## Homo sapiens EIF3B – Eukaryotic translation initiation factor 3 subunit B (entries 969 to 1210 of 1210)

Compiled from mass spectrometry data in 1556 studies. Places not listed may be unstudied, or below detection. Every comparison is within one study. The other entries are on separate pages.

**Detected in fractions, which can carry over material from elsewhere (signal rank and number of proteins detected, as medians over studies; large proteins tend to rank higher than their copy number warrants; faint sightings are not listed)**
- HEK293T cells, extracellular vesicles [#410 of 2300 (4 studies, 290 to 550)]
- PANC-1 cells, extracellular vesicles [#430 of 2500 (1 study)]
- mammary epithelial cells, ribosomes [#260 of 880 (1 study)]
- HEK293 cells, culture medium [#380 of 1900 (2 studies, 270 to 480)]
- A431 cells, culture medium [#290 of 1100 (1 study)]
- Ewing sarcoma xenograft tumors, plasma membrane (Homo sapiens with Mus musculus) [#370 of 1800 (1 study)]
- PC-3 cells, extracellular vesicles [#520 of 3600 (1 study)]
- MEG-01 cells, secretome [#420 of 2300 (1 study)]
- A549 cells, culture medium [#470 of 2900 (2 studies, 300 to 640)]
- COLO 205 cells, culture medium [#420 of 2200 (1 study)]
- 3D bone model, culture medium [#430 of 2300 (1 study)]
- BV-173 cells, cell surface [#450 of 2500 (1 study)]
- Huh7 cells, polysomes [#280 of 990 (1 study)]
- pancreatic stellate cells, culture medium [#420 of 2100 (1 study)]
- HCC4018 cells, culture medium [#350 of 1500 (1 study)]
- HL-60 cells, nucleus [#330 of 1300 (1 study)]
- keratinocytes, integrin adhesion complexes [#350 of 1500 (1 study)]
- kidney organoids, extracellular matrix [#540 of 3500 (1 study)]
- HEK293 cells, Sarkosyl-soluble fraction [#530 of 3300 (1 study)]
- COLO 205 cells, extracellular vesicles [#430 of 2100 (1 study)]
- myotubes, culture medium [#460 of 2500 (1 study)]
- HEK293 cells, nucleoplasm [#570 of 3700 (2 studies, 300 to 840)]
- HT-29 cells, culture medium [#440 of 2200 (1 study)]
- liver, microsomes [#590 of 3800 (1 study)]
- HEK293 cells, chromatin [#640 of 4500 (1 study)]
- NCI-H2081 cells, culture medium [#360 of 1400 (1 study)]
- MIA PaCa-2 cells, membranes [#460 of 2300 (1 study)]
- metastatic melanoma tissue, extracellular vesicles [#740 of 6000 (1 study)]
- THP-1 cells, culture medium [#420 of 2000 (1 study)]
- LoVo cells, extracellular vesicles [#430 of 2000 (1 study)]
- MDA-MB-231 cells, extracellular vesicles [#420 of 1900 (2 studies, 400 to 440)]
- HL-60 cells, SMA-resistant membranes [#360 of 1400 (1 study)]
- SH-SY5Y cells, extracellular neuromelanin-like granules [#430 of 1900 (1 study)]
- HS-5 cells, culture medium [#430 of 1900 (1 study)]
- LS1034 cells, culture medium [#750 of 5700 (1 study)]
- ASC52telo cells, extracellular vesicles [#610 of 3700 (1 study)]
- HIPEC cells, extracellular vesicles (Homo sapiens with Human betaherpesvirus 5) [#480 of 2300 (1 study)]
- LoVo cells, culture medium [#470 of 2100 (1 study)]
- iPSC-derived cortical neurons, insoluble fraction [#590 of 3200 (1 study)]
- brain microvascular endothelial cells, culture medium [#420 of 1700 (1 study)]
- Caco-2 cells, culture medium [#480 of 2200 (1 study)]
- HBEC34-KT cells, culture medium [#380 of 1400 (1 study)]
- IMR-90 cells, soluble fraction [#880 of 7100 (1 study)]
- engineered vascular tissue, ECM-enriched extract (guanidine) [#930 of 7800 (1 study)]
- foreskin fibroblasts, cytoplasm [#810 of 5900 (1 study)]
- dental pulp stem cells, culture medium [#510 of 2300 (1 study)]
- HIPEC cells, extracellular vesicles [#500 of 2200 (1 study)]
- MM.1S cells, cell surface [#580 of 2900 (1 study)]
- glioblastoma cells, mitochondria-associated membranes [#930 of 7500 (1 study)]
- HCT116 cells, membranes [#600 of 3100 (2 studies, 500 to 700)]
- breast cancer cell lines, culture medium [#410 of 1500 (1 study)]
- bronchial epithelial cells, mucus [#690 of 4000 (1 study)]
- A549 cells, nucleus [#430 of 1500 (1 study)]
- spinal cord, synaptoneurosomes [#820 of 5500 (1 study)]
- SW480 cells, culture medium [#670 of 3700 (2 studies, 320 to 1000)]
- keratinocytes, culture medium [#460 of 1600 (1 study)]
- SUP-B15 cells, cell surface [#550 of 2300 (1 study)]
- engineered vascular tissue, soluble extract [#1000 of 8100 (1 study)]
- EBV B lymphoblastoid cells, cell surface [#600 of 2700 (1 study)]
- PNT2 cells, membranes [#640 of 3000 (1 study)]
- LAPC-4 cells, extracellular vesicles [#890 of 5600 (1 study)]
- SiHa cells, cytoplasm [#560 of 2200 (1 study)]
- trophectoderm stem cells, nanovesicles [#550 of 2100 (1 study)]
- HEK293F cells, microsomes [#720 of 3500 (1 study)]
- KOPN-8 cells, cell surface [#570 of 2100 (1 study)]
- REH cells, cell surface [#590 of 2300 (1 study)]
- trophectoderm stem cells, extracellular vesicles [#590 of 2300 (1 study)]
- KE-37 cells, centrosomes [#680 of 3000 (1 study)]
- nasal epithelial cells, mucus [#780 of 4000 (1 study)]
- iPSC-derived cardiac fibroblast matrix, decellularized extracellular matrix [#960 of 5700 (1 study)]
- Huh7 cells, nucleus [#840 of 4200 (1 study)]
- HCT116 cells, mitochondria [#680 of 2700 (1 study)]
- IMR-90 cells, insoluble fraction [#1100 of 7300 (1 study)]
- DOK cells, migrasomes [#630 of 2300 (1 study)]
- RPE1 cells, DNA-protein cross-links [#620 of 2200 (1 study)]
- RS4;11 cells, cell surface [#680 of 2600 (1 study)]
- BEL-1 cells, cell surface [#640 of 2300 (1 study)]
- pancreatic cancer cell lines, nucleus [#710 of 2800 (1 study)]
- 16HBE14o- cells, microvesicles [#830 of 3800 (1 study)]
- HD-MB03 cells, nucleus [#630 of 2200 (1 study)]
- TOM-1 cells, cell surface [#660 of 2300 (1 study)]
- SH-SY5Y cells, mitochondria [#740 of 3000 (1 study)]
- HEK293 cells, mitochondria [#1200 of 6900 (3 studies, 1000 to 1700)]
- pancreatic cancer cell lines, cell surface [#830 of 3600 (1 study)]
- virions (Human betaherpesvirus 5 with Homo sapiens) [#730 of 2800 (1 study)]
- NGP cells, plasma membrane [#1000 of 5500 (1 study)]
- MDA-MB-231 cells, nucleus [#960 of 4600 (1 study)]
- RPE1 cells, chromatin [#970 of 4600 (1 study)]
- myoblasts, membranes [#790 of 3000 (1 study)]
- IMR-5 cells, plasma membrane [#960 of 4500 (1 study)]
- retina, lysis buffer extract [#970 of 4400 (1 study)]
- cerebral cortex, microvessels [#1200 of 6100 (1 study)]
- iPSC-derived astrocytes, culture medium [#860 of 3100 (1 study)]
- 16HBE14o- cells, microvesicles (Homo sapiens with Mycobacteroides abscessus) [#1000 of 4500 (1 study)]
- cerebral cortex, synaptoneurosomes [#1300 of 5400 (1 study)]
- neuroblastoma xenograft, plasma membrane [#1100 of 4400 (1 study)]
- A549 cells, early endosomes (Homo sapiens with Influenza A virus) [#1500 of 7400 (1 study)]
- U2OS cells, mitochondrial membranes [#1100 of 3600 (1 study)]
- HEK293F cells, nucleus [#1300 of 5100 (1 study)]
- A549 cells, late endosomes (Homo sapiens with Influenza A virus) [#1500 of 7200 (1 study)]
- SK-N-BE(2)-C cells, plasma membrane [#1300 of 4900 (1 study)]
- NLF cells, plasma membrane [#1200 of 4300 (1 study)]
- MDA-MB-231 cells, membranes [#1200 of 4300 (1 study)]
- foreskin fibroblasts, nucleus [#1300 of 4500 (1 study)]
- angular gyrus, sarkosyl-insoluble fraction [#1800 of 7500 (1 study)]

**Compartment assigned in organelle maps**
- dense cytosol [MRC-5 cells, fibroblasts]
- cytoplasm [MRC-5 cells, fibroblasts, HCT116 cells]

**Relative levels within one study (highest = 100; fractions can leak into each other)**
- NB4 cells 100, U-937 cells 100, OCI-AML5 cells 92, PL-21 cells 89, down to ME-1 cells 47
- PNT2 cells membranes 100, SK-BR-3 cells membranes 50, Caco-2 cells membranes 27
- SW1990 cells 100, PANC-1 cells 78, MIA PaCa-2 cells 73, HPAC cells 73, down to Panc 10.05 cells 51
- PANC-1 cells 100, PANC-1 and stellate cell co-culture 90, pancreatic stellate cells 10
- PANC-1 cells 100, PANC-1 and stellate cell co-culture 93, pancreatic stellate cells 47
- bone marrow reticulocytes 100, reticulocytes 18
- fractions of neural stem cells: cytosol 100, whole 84, nucleus 39
- fractions of HEK293T cells: whole 100, microsomes 89, REEP5-positive ER membrane vesicles 43

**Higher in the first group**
- bone marrow (immature) reticulocytes vs circulating reticulocytes — human bone marrow reticulocytes vs human circulating reticulocytes isolated from peripheral blood — 5.2-fold (n=4)
- SARS-CoV-2 infection (24 h) vs mock — human Calu-3 cells — 1.5-fold (n=3)
- colon tumour vs non-tumour mucosa — extracellular vesicles isolated from the interstitium of human colon tissue — 2.1-fold (n=10)
- Q-VD-OPh vs DMSO vehicle — normal human epidermal keratinocytes cultured from neonatal foreskin — 2.3-fold (n=3)
- HNF4A DNA-binding domain deletion vs wild type, at day 16 — immature hepatocytes (day 16 of differentiation) derived from human embryonic stem cells — 1.7-fold (n=4)
- JC polyomavirus infection (day 28) vs mock infection — small extracellular vesicles from the supernatant of human iPSC-derived astrocytes — 1.7-fold (n=4)
- TNFα and IL-1β stimulation (14 days) vs unstimulated — small extracellular vesicles from the supernatant of human iPSC-derived astrocytes — 2.4-fold (n=5)
- lung adenocarcinoma vs matched adjacent normal lung — surgically resected lung tissue from lung adenocarcinoma patients — 3.1-fold (n=22)
- fibrotic uninvolved airways vs non-fibrotic control airways — airway cells laser-microdissected from human lung tissue sections — 1.9-fold (n=6)
- fibrotic honeycomb airways vs non-fibrotic control airways — airway cells laser-microdissected from human lung tissue sections — 2.3-fold (n=6)
- 48 h after enzymatic dissociation vs undissociated monolayer — human induced pluripotent stem cell-derived retinal pigment epithelium monolayers — 1.3-fold (n=3)

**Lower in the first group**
- 60 days of differentiation vs undifferentiated stem cells — human neocortex-derived neuroepithelial stem cell cultures — 1.6-fold (n=3)
- 90 days of differentiation vs undifferentiated stem cells — human neocortex-derived neuroepithelial stem cell cultures — 2.1-fold (n=3)
- 120 days of differentiation vs undifferentiated stem cells — human neocortex-derived neuroepithelial stem cell cultures — 1.7-fold (n=2)
- 3D bioreactor vs 2D plate culture, supermeres — conditioned medium of human DiFi colorectal cancer cells — 3.3-fold (n=3)
- Barrett's esophagus vs normal esophagus — esophageal biopsies from humans — 1.6-fold (n=5)
- V8 protease (24 h) vs vehicle control — culture medium of human HaCaT keratinocytes — 2.1-fold (n=5)
- CSC-enriched spheroids in serum-free 3D culture vs adherent parental cells in serum-containing medium — human HCT116 colorectal cancer cells — 2.1-fold (n=3)
- MRPS31 knockout vs wild type — human HEK293 cells — 2.1-fold (n=4)
- day 12 of hepatogenic differentiation vs day 0 undifferentiated — human induced pluripotent stem cells undergoing hepatogenic differentiation — 2.1-fold (n=4)
- day 12 of HC3X differentiation vs day 0 undifferentiated — human induced pluripotent stem cells undergoing hepatogenic differentiation — 2.5-fold (n=4)
- day 20 of HC3X differentiation vs day 0 undifferentiated — human induced pluripotent stem cells undergoing hepatogenic differentiation — 2.6-fold (n=4)
- 50 µM mitragynine (24 h) vs DMSO vehicle — human HT-29 colorectal adenocarcinoma cells — 1.6-fold (n=5)
- poliovirus (3 h) vs mock — polysomes isolated from human Huh7 cells — 5.2-fold (n=3)
- poliovirus (4 h) vs mock — polysomes isolated from human Huh7 cells — 3.2-fold (n=3)
- induced hepatocytes vs iPSCs, both control — induced hepatocytes differentiated from human iPSCs in culture vs human induced pluripotent stem cells — 1.7-fold (n=5)
- Ngn2-induced neurons (18 days) vs hiPSCs — human hiPSC-derived Ngn2-induced neurons vs human hiPSCs — 4.2-fold (n=2)
- day 2 vs day 0 of neuronal differentiation — H9 human embryonic stem cells differentiating into induced neurons by NGN2 induction — 1.3-fold (n=2)
- day 4 vs day 0 of neuronal differentiation — H9 human embryonic stem cells differentiating into induced neurons by NGN2 induction — 1.5-fold (n=2)
- day 6 vs day 0 of neuronal differentiation — H9 human embryonic stem cells differentiating into induced neurons by NGN2 induction — 1.6-fold (n=2)
- day 8 vs day 0 of neuronal differentiation — H9 human embryonic stem cells differentiating into induced neurons by NGN2 induction — 2.4-fold (n=2); this study has 2 more such comparisons
- 9 days of differentiation vs undifferentiated iPSCs — human iPSC-derived NGN2-induced glial-free excitatory neurons (igNeurons) differentiated from iPSCs — 2.8-fold (n=3)
- day 40 neurons vs undifferentiated iPSCs — human iPSC-derived NGN2-induced glial-free excitatory neurons (igNeurons) differentiated from iPSCs — 3.9-fold (n=3)
- day 7 of neuronal induction vs undifferentiated iPSCs — human iPSC-derived cells carrying doxycycline-inducible NGN2, cultured feeder-free — 2-fold (n=3)
- day 14 of neuronal induction vs undifferentiated iPSCs — human iPSC-derived cells carrying doxycycline-inducible NGN2, cultured feeder-free — 2.5-fold (n=3)
- pro-fibrotic conditions (no bFGF, higher seeding density) vs control (bFGF) — decellularized extracellular matrix deposited by iPSC-derived cardiac fibroblasts — 2.3-fold (n=3)
- day 60 vs day 5 of maturation, wild type — human iPSC-derived cardiomyocytes — 1.8-fold (n=3)
- day 60 vs day 5 of maturation, cTnC D65A mutant — human iPSC-derived cardiomyocytes — 2.3-fold (n=3)
- day 10 of neuronal differentiation vs undifferentiated iPSCs — human KOLF2.1J iPSCs differentiated into neurons in culture — 1.5-fold (n=5)
- day 14 of neuronal differentiation vs undifferentiated iPSCs — human KOLF2.1J iPSCs differentiated into neurons in culture — 1.9-fold (n=5)
- day 21 of neuronal differentiation vs undifferentiated iPSCs — human KOLF2.1J iPSCs differentiated into neurons in culture — 1.9-fold (n=5)
- day 28 of neuronal differentiation vs undifferentiated iPSCs — human KOLF2.1J iPSCs differentiated into neurons in culture — 2.3-fold (n=5)
- day 5 vs day 0 of doxycycline-induced NGN3 differentiation — human NGN3-inducible iPSC-derived neurons (NGN3m line) differentiated in culture — 1.9-fold (n=3)
- day 5 vs day 3 of doxycycline-induced NGN3 differentiation — human NGN3-inducible iPSC-derived neurons (NGN3m line) differentiated in culture — 1.8-fold (n=3)
- day 7 of differentiation vs day 0 iPSCs — human Ff-I01 iPSCs differentiated into hepatocyte-like cells in 2D culture — 2.1-fold (n=3)
- day 9 of differentiation vs day 0 iPSCs — human Ff-I01 iPSCs differentiated into hepatocyte-like cells in 2D culture — 1.9-fold (n=3)
- day 11 of differentiation vs day 0 iPSCs — human Ff-I01 iPSCs differentiated into hepatocyte-like cells in 2D culture — 2-fold (n=3)
- day 13 of differentiation vs day 0 iPSCs — human Ff-I01 iPSCs differentiated into hepatocyte-like cells in 2D culture — 2.2-fold (n=3); this study has 2 more such comparisons
- apical-out suspension culture vs Matrigel culture, both in differentiation medium for 6 days — human jejunal enteroids derived from adult stem cells — 1.5-fold (n=4)
- PMA vs untreated, in SNORD127-inactivated cells — human K562 cells with SNORD127 gene inactivated — 1.9-fold (n=3)
- PMA vs untreated, in SNORD98-inactivated cells — human K562 cells with SNORD98 gene inactivated — 1.7-fold (n=4)
- PMA vs untreated, in SNORD91A-inactivated cells — human K562 cells with SNORD91A gene inactivated — 1.7-fold (n=4)
- differentiation day 1 (24 h) vs proliferating myoblasts (day -1) — immortalized human KM155C25 skeletal muscle satellite cells — 1.3-fold (n=3)
- differentiation day 2 (48 h) vs proliferating myoblasts (day -1) — immortalized human KM155C25 skeletal muscle satellite cells — 1.3-fold (n=3)
- differentiation day 3 (72 h) vs proliferating myoblasts (day -1) — immortalized human KM155C25 skeletal muscle satellite cells — 1.6-fold (n=3)
- differentiation day 4 (96 h) vs proliferating myoblasts (day -1) — immortalized human KM155C25 skeletal muscle satellite cells — 1.8-fold (n=3)
- day 15 of differentiation vs day 0, wild type — human LUHMES cells differentiated towards neurons in culture — 2.1-fold (n=3)
- M1 macrophages vs monocytes — monocyte-derived myeloid cells from healthy human blood donors vs monocytes from healthy human blood donors — 1.7-fold (n=3)
- M2 macrophages vs monocytes — monocyte-derived myeloid cells from healthy human blood donors vs monocytes from healthy human blood donors — 1.6-fold (n=3)
- palbociclib (7 days) vs DMSO, in serum-containing medium — human MDA-MB-231 breast cancer cells — 1.5-fold (n=2)
- differentiation time point 10 vs time point 1 — human iPSC-derived patterned motor neurons — 2-fold (n=2)
- neural progenitor cells vs pluripotent stem cells — neural progenitor cells differentiated from human induced pluripotent stem cells vs human induced pluripotent stem cells — 1.8-fold (n=6)
- day 21 neural stem cells vs day 0 iPSCs — 3D neural stem cell spheroids derived from human SBAD2 iPSCs by neural induction vs human SBAD2 induced pluripotent stem cells — 1.6-fold (n=5)
- pancreatic ductal adenocarcinoma vs normal — formalin-fixed paraffin-embedded pancreas tissue from people — 1.5-fold (n=9)
- 5 uM brequinar (24 h) vs DMSO — human PaTu-8902 pancreatic cancer cells — 1.5-fold (n=3)
- 500 nM brequinar (7 days) vs DMSO — human PaTu-8902 pancreatic cancer cells — 1.3-fold (n=3)
- 5 uM brequinar (7 days) vs DMSO — human PaTu-8902 pancreatic cancer cells — 1.5-fold (n=3)
- cisplatin-induced drug-resistant cells vs parental — single human PC3 prostate cancer cells — 1.6-fold (n=72)
- day 3 vs day 0 of neuronal induction, 2D culture — human ReNcell neural stem cells differentiated into neurons — 1.5-fold (n=2)
- day 8 vs day 0 of neuronal induction, 2D culture — human ReNcell neural stem cells differentiated into neurons — 1.7-fold (n=2)
- day 18 vs day 0 of neuronal induction, 2D culture — human ReNcell neural stem cells differentiated into neurons — 1.8-fold (n=2)
- day 18 vs day 0 of neuronal induction, 3D culture — human ReNcell neural stem cells differentiated into neurons — 1.4-fold (n=2)
- retinoic acid (7 days) vs vehicle — human SH-SY5Y neuroblastoma cells — 1.7-fold (n=3)
- differentiated vs undifferentiated, wild type — human SH-SY5Y neuroblastoma cells — 1.6-fold (n=3)
- retinoic acid in 10% FBS for 6 days vs undifferentiated — human SH-SY5Y neuroblastoma cells — 1.8-fold (n=3)
- retinoic acid then retinoic acid plus TPA in 10% FBS for 6 days vs undifferentiated — human SH-SY5Y neuroblastoma cells — 1.6-fold (n=3)
- retinoic acid in 3% FBS for 6 days vs undifferentiated — human SH-SY5Y neuroblastoma cells — 1.6-fold (n=3)
- retinoic acid then retinoic acid plus TPA in 3% FBS for 6 days vs undifferentiated — human SH-SY5Y neuroblastoma cells — 1.5-fold (n=3)
- oxaliplatin vs untreated, both with OGT knockdown — human SW620 colorectal cancer cells — 1.7-fold (n=3)
- SW620 vs SW480 cells — human SW620 colorectal adenocarcinoma cells vs human SW480 colorectal adenocarcinoma cells — 1.3-fold (n=3)
- PMA-differentiated M0 macrophages vs undifferentiated THP-1 monocytes — PMA-differentiated human THP-1 macrophages vs human THP-1 cells — 1.6-fold (n=3)
- doxycycline withdrawal for 6 days vs doxycycline maintained for 6 days — human TREx-293 cells with conditional Ku70 knockout (endogenous Ku70 knocked out, Ku70-HA expressed under doxycycline control) — 1.8-fold (n=3)
- doxycycline withdrawal for 7 days vs doxycycline maintained for 7 days — human TREx-293 cells with conditional Ku70 knockout (endogenous Ku70 knocked out, Ku70-HA expressed under doxycycline control) — 2.5-fold (n=3)
- H2O2 (60 min) vs untreated — chromatin fraction of human U2OS cells — 1.9-fold (n=4)

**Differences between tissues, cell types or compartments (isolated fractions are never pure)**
- immune-enriched vs tumor-enriched cellular neighborhood — archival FFPE triple-negative breast cancer tissue, laser-microdissected cellular neighborhoods — 1.7-fold lower (n=4)
- nucleus vs cytosol, resting cells — Homo sapiens CD4+ T cells — 3.7-fold lower (n=3)
- membrane/organelle fraction vs cytosol, resting cells — Homo sapiens CD4+ T cells — 2.9-fold lower (n=3)
- supermeres vs extracellular vesicle pellet, 3D culture — conditioned medium of human DiFi colorectal cancer cells — 2.8-fold lower (n=3)
- epithelium overlying fibroblastic foci vs IPF alveoli — laser-capture microdissected formalin-fixed lung tissue from humans — 2.7-fold higher (n=11)
- fibroblastic foci vs IPF alveoli — laser-capture microdissected formalin-fixed lung tissue from humans — 3.1-fold higher (n=12)
- nuclear vs cytoplasmic fraction, mock-infected — Homo sapiens foreskin fibroblasts — 1.6-fold lower (n=3)
- nuclear fraction vs cytoplasmic fraction — Homo sapiens HEK293F cells — 3.4-fold lower (n=4)
- MoVes vs small EVs — extracellular vesicles from human MDA-MB-231 breast cancer cells — 1.7-fold lower (n=3)
- extracellular vesicle fraction vs soluble factor fraction — serum-free conditioned medium of human MRC5 lung fibroblasts — 3.5-fold lower (n=5)
- nucleus vs whole cell input — human neural stem cells — 2.1-fold lower (n=4)
- nucleus vs cytosol — human neural stem cells — 2.6-fold lower (n=4)
- stroma vs tumor epithelium — Homo sapiens — 2.4-fold lower (n=15)
- small extracellular vesicles vs cell lysate — human SW480 colorectal cancer cells — 7.5-fold lower (n=3)
- large extracellular vesicles vs cell lysate — human SW480 colorectal cancer cells — 5.1-fold lower (n=3)
- small extracellular vesicles vs cell lysate — human SW620 colorectal cancer cells — 17-fold lower (n=3)
- large extracellular vesicles vs cell lysate — human SW620 colorectal cancer cells — 6.9-fold lower (n=3)

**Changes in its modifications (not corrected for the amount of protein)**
- K552 acetylation (P55884): HDAC3 knockout with catalytically inactive HDAC3 vs wild type — human HAP1 cells — 1.4-fold higher (n=3)
- S117 phosphorylation (P55884): vvDD-IL2 vaccinia virus infection vs mock — human PANC-1 pancreatic carcinoma cells — 4.4-fold higher (n=4)
- S119 phosphorylation (P55884): hypoxia and glucose deprivation vs normoxia and glucose-replete — human 5637 bladder cancer cells — 3-fold lower (n=3)
- S119 phosphorylation (P55884): tamoxifen-resistant (TAMR) vs parental, both serum-starved and unstimulated — human MCF7 breast cancer cells — 12-fold lower (n=3)
- S119 phosphorylation (P55884): okadaic acid vs untreated — human retinal pigment epithelial cells — 1.7-fold higher (n=3)
- S119 phosphorylation (P55884): DYRK1B-SFB overexpression (doxycycline, 36 h) vs DYRK1B control line — human RPE1 epithelial cells — 1.7-fold higher (n=2)
- S119 phosphorylation (P55884): kinase-dead DYRK1A(K188R)-SFB vs wild-type DYRK1A-SFB overexpression — human RPE-1 retinal pigment epithelial cells — 2-fold lower (n=4)
- S125 phosphorylation (P55884): CT45 siRNA vs control siRNA, untreated — human 59M ovarian cancer cells — 1.7-fold lower (n=4)
- S125 phosphorylation (P55884): vvDD-IL2 vaccinia virus infection vs mock — human PANC-1 pancreatic carcinoma cells — 1.9-fold higher (n=4)
- S125 phosphorylation (P55884): 8 days vs 0 min of differentiation — human pluripotent stem cells differentiating into cerebral organoids — 1.5-fold lower (n=4)
- S152 phosphorylation (P55884): 2 µM rosiglitazone vs solvent control — differentiated human SGBS adipocytes at day 12 — 1.6-fold higher (n=4)
- S154 phosphorylation (P55884): cisplatin for 24 h vs untreated, V5-CT45 cells — human OVCAR5 ovarian cancer cells — 1.6-fold lower (n=4)
- S154 phosphorylation (P55884): okadaic acid vs untreated — human retinal pigment epithelial cells — 1.4-fold lower (n=3)
- S154 phosphorylation (P55884): 2 µM rosiglitazone vs solvent control — differentiated human SGBS adipocytes at day 12 — 1.6-fold higher (n=4)
- S164 phosphorylation (P55884): 2 µM rosiglitazone vs solvent control — differentiated human SGBS adipocytes at day 12 — 2-fold higher (n=4)
- S239 phosphorylation (P55884): vvDD-IL2 vaccinia virus infection vs mock — human PANC-1 pancreatic carcinoma cells — 1.3-fold lower (n=4)
- S372 phosphorylation (P55884): 10% serum (10 min) vs untreated — human BT-474 cells — 7.1-fold higher (n=4)
- S83 phosphorylation (P55884): overnight delay vs direct processing, both snap-frozen — mononuclear cells from acute myeloid leukemia patient blood, snap-frozen — quantified only in overnight, snap-frozen (n=2)
- S83 phosphorylation (P55884): cisplatin for 24 h vs untreated, V5 control cells — human OVCAR5 ovarian cancer cells — 2.3-fold higher (n=4)
- S83 phosphorylation (P55884): cisplatin for 24 h vs untreated, V5-CT45 cells — human OVCAR5 ovarian cancer cells — 2.4-fold higher (n=4)
- S95 phosphorylation (P55884): 2 µM rosiglitazone vs solvent control — differentiated human SGBS adipocytes at day 12 — 1.9-fold lower (n=4)
- T537 phosphorylation (P55884): additional 10% serum (10 min) vs untreated — human SU-DHL-4 cells — 2.8-fold lower (n=4)
- T68 phosphorylation (P55884): 2 µM rosiglitazone vs solvent control — differentiated human SGBS adipocytes at day 12 — 2.5-fold lower (n=4)
- Y768 phosphorylation (P55884): 30 min anti-IgM stimulation vs unstimulated, both with DMSO solvent — human BL-2 Burkitt lymphoma cells — 1.5-fold higher (n=2)
- Y768 phosphotyrosine (P55884): pirtobrutinib vs DMSO in wild-type BTK cells — human TMD8 lymphoma cells expressing BTK — 1.4-fold lower (n=2)
- Y768 phosphotyrosine (P55884): pirtobrutinib vs DMSO in BTK L528W cells — human TMD8 lymphoma cells expressing BTK — 4.9-fold lower (n=3)